yghU (Disulfide-bond oxidoreductase YghU), Escherichia coli

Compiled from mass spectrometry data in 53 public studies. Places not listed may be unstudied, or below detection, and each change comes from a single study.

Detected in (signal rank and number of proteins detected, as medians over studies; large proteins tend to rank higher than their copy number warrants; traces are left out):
- biofilm	no. 390 of 2100 (2 studies, 370 to 410)
- cultured cells (Escherichia coli with Escherichia phage hildybeyeler)	no. 470 of 2400 (1 study)
- cultured cells	no. 630 of 1900 (46 studies, middle half 480 to 840)
- adhered cells	no. 630 of 1000 (1 study)
- cultured cells (Escherichia coli with Piromyces finnis)	no. 790 of 1600 (1 study)
- cultured cells (Escherichia coli with Escherichia virus T7)	no. 1500 of 2700 (1 study)

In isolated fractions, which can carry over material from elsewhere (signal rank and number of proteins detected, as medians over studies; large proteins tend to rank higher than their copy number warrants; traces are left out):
- cultured cells, soluble fraction	no. 310 of 2100 (1 study)
- cultured cells, insoluble fraction	no. 610 of 2100 (1 study)

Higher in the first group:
- Escherichia coli BW25113 cultures carrying the pMW118 vector; ssrA deletion vs wild type, both with pMW118 vector: 1.8x (n=3)
- Escherichia coli K-12 DH5α cells grown in M9LB medium; early stationary phase vs exponential phase: 1.4x (n=3)
- OOPS interphase (protein-RNA adducts) from UV-cross-linked Escherichia coli K-12 DH5α cells grown in M9LB medium; early stationary phase vs exponential phase: 2.2x (n=3)
- Escherichia coli BW25113 cells grown in M9 minimal medium; argR deletion vs wild type, both in glucose plus casamino acids: 1.6x (n=3)

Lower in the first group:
- Escherichia coli W3110 Δrha cells carrying a rhamnose-inducible expression vector, grown in LB; periplasmic hGH production (DsbA signal peptide) vs empty vector: 2.5x (n=3)
- Escherichia coli W3110 Δrha cells carrying a rhamnose-inducible expression vector, grown in LB; periplasmic hGH production (Hbp signal peptide) vs empty vector: 3.7x (n=3)
- Escherichia coli W3110 Δrha cells carrying a rhamnose-inducible expression vector, grown in LB; periplasmic hGH production (OmpA signal peptide) vs empty vector: 2.6x (n=3)
- Escherichia coli K-12 cells growing in LB; 90 min outgrowth vs stationary phase (0 min): 6.6x (n=2)
- Escherichia coli K-12 MG1655 cells grown in Gutnick minimal medium and nitrogen-starved for 24 h; hfq deletion vs wild type: 1.5x (n=3)
- Escherichia coli ATCC 25922 grown to early stationary phase in Mueller-Hinton broth; nitroxoline-resistant mutant M10 vs wild type: 2x (n=4)
- Escherichia coli K-12 MG1655 cultures; 5x rnpA49 amplification vs rnpA49 parent, both at 40 C: 1.3x (n=2)
- Escherichia coli ATCC 25922 cells grown in LB to early stationary phase; corramycin (0.125x MIC) vs DMSO: 1.8x (n=4)
- Escherichia coli BW25113 cells grown in M9 minimal medium; glucose plus casamino acids vs glucose only, wild type: 3.4x (n=3)
- Escherichia coli BW25113 cells grown in M9 minimal medium; glucose plus casamino acids vs glucose only, argR deletion: 2.4x (n=3)
- Escherichia coli cells grown in M9 minimal medium; glucose plus casamino acids vs glucose only, strain LY177: 3.5x (n=3)